## Sus scrofa DNAJC30 DnaJ heat shock protein family (Hsp40) member C30

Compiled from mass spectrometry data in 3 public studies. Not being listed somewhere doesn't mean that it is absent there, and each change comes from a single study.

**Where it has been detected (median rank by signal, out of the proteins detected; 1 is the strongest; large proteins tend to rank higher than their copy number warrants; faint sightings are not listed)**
- anterior pituitary cells — #3700 of 6400 (1 study)
- longissimus dorsi muscle — #3500 of 5100 (1 study)
- pancreatic ductal organoids — #5400 of 8300 (1 study)

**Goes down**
- 6 months vs 0 months old, small-body Lijiang pigs, in longissimus dorsi muscle of small-body Lijiang pigs: 1.7× (n=3)